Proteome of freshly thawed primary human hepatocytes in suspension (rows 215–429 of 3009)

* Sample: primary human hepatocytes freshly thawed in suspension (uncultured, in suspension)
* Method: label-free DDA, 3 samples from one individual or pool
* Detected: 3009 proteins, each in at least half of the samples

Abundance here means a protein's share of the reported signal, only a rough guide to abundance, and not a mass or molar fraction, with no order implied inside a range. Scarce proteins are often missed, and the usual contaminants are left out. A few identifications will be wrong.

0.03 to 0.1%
symbol	protein
AADAC	Arylacetamide deacetylase
ABCD3	ATP-binding cassette sub-family D member 3
ACADM	Medium-chain specific acyl-CoA dehydrogenase, mitochondrial
ACAT2	Acetyl-CoA acetyltransferase, cytosolic
ACO2	Aconitate hydratase, mitochondrial
ACOT1	Acyl-coenzyme A thioesterase 1
ACOT13	Acyl-coenzyme A thioesterase 13
ACOX1	Peroxisomal acyl-coenzyme A oxidase 1
ACSL5	Long-chain-fatty-acid--CoA ligase 5
ADH5	Alcohol dehydrogenase class-3
ADSS1	Adenylosuccinate synthetase isozyme 1
AGL	Glycogen debranching enzyme
AGMAT	Guanidino acid hydrolase, mitochondrial
AHCY	Adenosylhomocysteinase
AIFM1	Apoptosis-inducing factor 1, mitochondrial
AK3	GTP:AMP phosphotransferase AK3, mitochondrial
AK4	Adenylate kinase 4, mitochondrial
AKR1C2	Aldo-keto reductase family 1 member C2
AKR1C3	Aldo-keto reductase family 1 member C3
ALAD	Delta-aminolevulinic acid dehydratase
ALDH9A1	4-trimethylaminobutyraldehyde dehydrogenase
ANXA4	Annexin A4
ANXA5	Annexin A5
APRT	Adenine phosphoribosyltransferase
ASL	Argininosuccinate lyase
ATP5F1C	ATP synthase F(1) complex subunit gamma, mitochondrial
ATP5F1D	ATP synthase F(1) complex subunit delta, mitochondrial
ATP5MF	ATP synthase F(0) complex subunit f, mitochondrial
ATP5MG	ATP synthase F(0) complex subunit g, mitochondrial
ATP5PB	ATP synthase peripheral stalk subunit b, mitochondrial
ATP5PD	ATP synthase peripheral stalk subunit d, mitochondrial
BHMT2	S-methylmethionine--homocysteine S-methyltransferase BHMT2
BPHL	Serine hydrolase BPHL
C1QBP	Complement component 1 Q subcomponent-binding protein, mitochondrial
CANX	Calnexin
CARHSP1	Calcium-regulated heat-stable protein 1
CBS	Cystathionine beta-synthase
CFL1	Cofilin-1
CFL2	Cofilin-2
CLTC	Clathrin heavy chain 1
CNDP2	Cytosolic non-specific dipeptidase
COMT	Catechol O-methyltransferase
COX4I1	Cytochrome c oxidase subunit 4 isoform 1, mitochondrial
COX5A	Cytochrome c oxidase subunit 5A, mitochondrial
COX5B	Cytochrome c oxidase subunit 5B, mitochondrial
CPT2	Carnitine O-palmitoyltransferase 2, mitochondrial
CRYL1	Lambda-crystallin homolog
CTH	Cystathionine gamma-lyase
CUTA	Protein CutA
CYB5R3	NADH-cytochrome b5 reductase 3
CYP27A1	Sterol 26-hydroxylase, mitochondrial
CYP2C8	Cytochrome P450 2C8
CYP3A4	Cytochrome P450 3A4
CYP3A5	Cytochrome P450 3A5
CYP4A11	Cytochrome P450 4A11
CYP4F2	Cytochrome P450 4F2
DDAH1	N(G),N(G)-dimethylarginine dimethylaminohydrolase 1
DHRS1	Dehydrogenase/reductase SDR family member 1
DHTKD1	2-oxoadipate dehydrogenase complex component E1
DMGDH	Dimethylglycine dehydrogenase, mitochondrial
EBP	3-beta-hydroxysteroid-Delta(8),Delta(7)-isomerase
ECI2	Enoyl-CoA delta isomerase 2
EEF1B2	Elongation factor 1-beta
EEF1G	Elongation factor 1-gamma
EEF2	Elongation factor 2
ENTPD5	Nucleoside diphosphate phosphatase ENTPD5
EPHX2	Bifunctional epoxide hydrolase 2
EPS15L1	Epidermal growth factor receptor substrate 15-like 1
ERGIC1	Endoplasmic reticulum-Golgi intermediate compartment protein 1
ERGIC2	Endoplasmic reticulum-Golgi intermediate compartment protein 2
ERP29	Endoplasmic reticulum resident protein 29
ETFDH	Electron transfer flavoprotein-ubiquinone oxidoreductase, mitochondrial
FAHD2A/FAHD2B	Oxaloacetate tautomerase FAHD2A, mitochondrial
FKBP2	Peptidyl-prolyl cis-trans isomerase FKBP2
FTH1	Ferritin heavy chain
GALK1	Galactokinase
GATD3	Glutamine amidotransferase-like class 1 domain-containing protein 3, mitochondrial
GBE1	1,4-alpha-glucan-branching enzyme
GLDC	Glycine dehydrogenase (decarboxylating), mitochondrial
GLO1	Lactoylglutathione lyase
GPD1	Glycerol-3-phosphate dehydrogenase [NAD(+)], cytoplasmic
GPT	Alanine aminotransferase 1
GSTK1	Glutathione S-transferase kappa 1
GSTO1	Glutathione S-transferase omega-1
GSTT1	Glutathione S-transferase theta-1
GSTZ1	Maleylacetoacetate isomerase
GTF2I	General transcription factor II-I
GYS2	Glycogen [starch] synthase, liver
H1-0	Histone H1.0
H2AZ2/H2AZ1	Histone H2A.V
HAAO	3-hydroxyanthranilate 3,4-dioxygenase
HAGH	Hydroxyacylglutathione hydrolase, mitochondrial
HDGF	Hepatoma-derived growth factor
HIBADH	3-hydroxyisobutyrate dehydrogenase, mitochondrial
HIBCH	3-hydroxyisobutyryl-CoA hydrolase, mitochondrial
HINT2	Adenosine 5'-monophosphoramidase HINT2
HMGCL	Hydroxymethylglutaryl-CoA lyase, mitochondrial
HNMT	Histamine N-methyltransferase
HNRNPA0	Heterogeneous nuclear ribonucleoprotein A0
HNRNPA2B1	Heterogeneous nuclear ribonucleoproteins A2/B1
HNRNPC/HNRNPCL1/HNRNPCL3/…	Heterogeneous nuclear ribonucleoproteins C1/C2
HP	Haptoglobin
HSD11B1	11-beta-hydroxysteroid dehydrogenase 1
HSDL2	Hydroxysteroid dehydrogenase-like protein 2
HSP90AA1	Heat shock protein HSP 90-alpha
HSPA9	Stress-70 protein, mitochondrial
IQGAP2	Ras GTPase-activating-like protein IQGAP2
IVD	Isovaleryl-CoA dehydrogenase, mitochondrial
LGALS1	Galectin-1
LGALS4	Galectin-4
LMAN1	Protein ERGIC-53
LRRC59	Leucine-rich repeat-containing protein 59
MAOA	Amine oxidase [flavin-containing] A
MDH1	Malate dehydrogenase, cytoplasmic
MGLL	Monoglyceride lipase
MIF	Macrophage migration inhibitory factor
MMUT	Methylmalonyl-CoA mutase, mitochondrial
MTARC2	Mitochondrial amidoxime reducing component 2
MTCH2	Mitochondrial carrier homolog 2
MTTP	Microsomal triglyceride transfer protein large subunit
MYH9	Myosin-9
MYL6	Myosin light polypeptide 6
NADK2	NAD kinase 2, mitochondrial
NDRG2	Protein NDRG2
NDUFA4	Cytochrome c oxidase subunit NDUFA4
NDUFAB1	Acyl carrier protein, mitochondrial
NIT2	Omega-amidase NIT2
NNT	NAD(P) transhydrogenase, mitochondrial
NPM1	Nucleophosmin
OSTC	Oligosaccharyltransferase complex subunit OSTC
PAH	Phenylalanine-4-hydroxylase
PCBD1	Pterin-4-alpha-carbinolamine dehydratase
PCBP1	Poly(rC)-binding protein 1
PCYOX1	Prenylcysteine oxidase 1
PDIA4	Protein disulfide-isomerase A4
PDIA6	Protein disulfide-isomerase A6
PGD	6-phosphogluconate dehydrogenase, decarboxylating
PHYH	Phytanoyl-CoA dioxygenase, peroxisomal
PKLR	Pyruvate kinase PKLR
PNPO	Pyridoxine-5'-phosphate oxidase
PON1	Serum paraoxonase/arylesterase 1
POR	NADPH--cytochrome P450 reductase
PPIB	Peptidyl-prolyl cis-trans isomerase B
PRDX4	Peroxiredoxin-4
PRKCSH	Glucosidase 2 subunit beta
PRXL2A	Peroxiredoxin-like 2A
PSAT1	Phosphoserine aminotransferase
PSMA6	Proteasome subunit alpha type-6
PSMA7	Proteasome subunit alpha type-7
PSME2	Proteasome activator complex subunit 2
PTBP1	Polypyrimidine tract-binding protein 1
PTGES3	Prostaglandin E synthase 3
QDPR	Dihydropteridine reductase
QPRT	Nicotinate-nucleotide pyrophosphorylase [carboxylating]
RACK1	Small ribosomal subunit protein RACK1
RPL12	Large ribosomal subunit protein uL11
RPL15	Large ribosomal subunit protein eL15
RPL18A	Large ribosomal subunit protein eL20
RPL23	Large ribosomal subunit protein uL14
RPL3	Large ribosomal subunit protein uL3
RPL31	Large ribosomal subunit protein eL31
RPL4	Large ribosomal subunit protein uL4
RPL6	Large ribosomal subunit protein eL6
RPL7	Large ribosomal subunit protein uL30
RPL8	Large ribosomal subunit protein uL2
RPLP0/RPLP0P6	Large ribosomal subunit protein uL10
RPLP2	Large ribosomal subunit protein P2
RPN1	Dolichyl-diphosphooligosaccharide--protein glycosyltransferase subunit 1
RPN2	Dolichyl-diphosphooligosaccharide--protein glycosyltransferase subunit 2
RPS10/RPS10P5	Small ribosomal subunit protein eS10
RPS13	Small ribosomal subunit protein uS15
RPS16	Small ribosomal subunit protein uS9
RPS17	Small ribosomal subunit protein eS17
RPS2	Small ribosomal subunit protein uS5
RPS20	Small ribosomal subunit protein uS10
RPS24	Small ribosomal subunit protein eS24
RPS3A	Small ribosomal subunit protein eS1
RPS4X	Small ribosomal subunit protein eS4, X isoform
RPS7	Small ribosomal subunit protein eS7
RPSA/RPSA2	Small ribosomal subunit protein uS2
RRBP1	Ribosome-binding protein 1
RTN4	Reticulon-4
SAR1B	Small COPII coat GTPase SAR1B
SARDH	Sarcosine dehydrogenase, mitochondrial
SCCPDH	Saccharopine dehydrogenase-like oxidoreductase
SDHB	Succinate dehydrogenase [ubiquinone] iron-sulfur subunit, mitochondrial
SEC14L2	SEC14-like protein 2
SFXN1	Sideroflexin-1
SHMT2	Serine hydroxymethyltransferase, mitochondrial
SLC25A1	Tricarboxylate transport protein, mitochondrial
SLC25A6	ADP/ATP translocase 3
SLC27A2	Long-chain fatty acid transport protein 2
SLC2A2	Solute carrier family 2, facilitated glucose transporter member 2
SNTB1	Beta-1-syntrophin
SPRYD4	SPRY domain-containing protein 4
SUCLG2	Succinate--CoA ligase [GDP-forming] subunit beta, mitochondrial
TALDO1	Transaldolase
TKT	Transketolase
TMEM205	Transmembrane protein 205
TPM3	Tropomyosin alpha-3 chain
TTC38	Tetratricopeptide repeat protein 38
TUBB	Tubulin beta chain
TUBB8	Tubulin beta-8 chain
TUFM	Elongation factor Tu, mitochondrial
TXNDC5	Thioredoxin domain-containing protein 5
TYMP	Thymidine phosphorylase
UGDH	UDP-glucose 6-dehydrogenase
UGT1A4	UDP-glucuronosyltransferase 1A4
UGT2B10	UDP-glucuronosyltransferase 2B10
UGT2B4	UDP-glucuronosyltransferase 2B4
UQCRC1	Cytochrome b-c1 complex subunit 1, mitochondrial
UQCRC2	Cytochrome b-c1 complex subunit 2, mitochondrial
VCP	Transitional endoplasmic reticulum ATPase
VDAC1	Non-selective voltage-gated ion channel VDAC1
YWHAZ	14-3-3 protein zeta/delta